== Arabidopsis thaliana TMN8 Transmembrane 9 superfamily member 8 [F4KIB2] ==

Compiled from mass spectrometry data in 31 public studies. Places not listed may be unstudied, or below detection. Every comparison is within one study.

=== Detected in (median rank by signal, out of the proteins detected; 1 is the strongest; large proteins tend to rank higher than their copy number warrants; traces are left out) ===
- seed — rank 1700 of 7800 (1 study)
- seedling — rank 1400 of 4700 (7 studies, 710 to 3100)
- cell suspension culture — rank 1500 of 4800 (1 study)
- leaf epidermis (Arabidopsis thaliana with Fusarium graminearum) — rank 1300 of 3600 (1 study)
- cultured cells — rank 1600 of 4700 (2 studies, 1500 to 1700)
- dry seed — rank 1200 of 2800 (1 study)
- leaf epidermis — rank 1600 of 3700 (1 study)
- root — rank 2000 of 5700 (4 studies, 820 to 4000)
- rosette — rank 1800 of 4600 (2 studies, 1700 to 1900)
- leaf — rank 1300 of 2100 (3 studies, 650 to 1800)
- seedling (Arabidopsis thaliana with Actinacidiphila bryophytorum) — rank 1600 of 2400 (1 study)
- shoot — rank 2200 of 4400 (5 studies, 1300 to 3600)
- seedling (Arabidopsis thaliana with Actinacidiphila cocklensis) — rank 1600 of 2400 (1 study)
- mature pollen — rank 2100 of 3700 (1 study)
- whole plant — rank 2900 of 4600 (5 studies, 2300 to 7000)

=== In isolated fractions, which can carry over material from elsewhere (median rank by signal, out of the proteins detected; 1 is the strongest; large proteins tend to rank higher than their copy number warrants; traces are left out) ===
- root, plasma membrane — rank 340 of 4800 (1 study)
- inflorescence, nuclei-enriched extract — rank 800 of 3200 (1 study)

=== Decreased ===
- 48 h white light vs 0 h (etiolated), in whole seedlings of Arabidopsis thaliana Col-0 grown 3 days in the dark: 1.7-fold (n=3)
- 72 h white light vs 0 h (etiolated), in whole seedlings of Arabidopsis thaliana Col-0 grown 3 days in the dark: 1.8-fold (n=3)
- 96 h white light vs 0 h (etiolated), in whole seedlings of Arabidopsis thaliana Col-0 grown 3 days in the dark: 1.8-fold (n=3)
- carbon starvation vs control with carbon, in Arabidopsis thaliana Col-0 plants: 3.6-fold (n=4)
- nitrogen starvation vs control with nitrogen, in atg7 knockout, in Arabidopsis thaliana plants: 2.2-fold (n=4)
- carbon starvation vs control with carbon, in atg8 nine-gene mutant, in Arabidopsis thaliana plants: 1.6-fold (n=4)

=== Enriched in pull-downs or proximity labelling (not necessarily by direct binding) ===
- CASP1-TurboID vs plasma membrane TurboID (SYP122), in streptavidin pull-downs from roots of Arabidopsis thaliana seedlings fed biotin: 4.7-fold (n=3)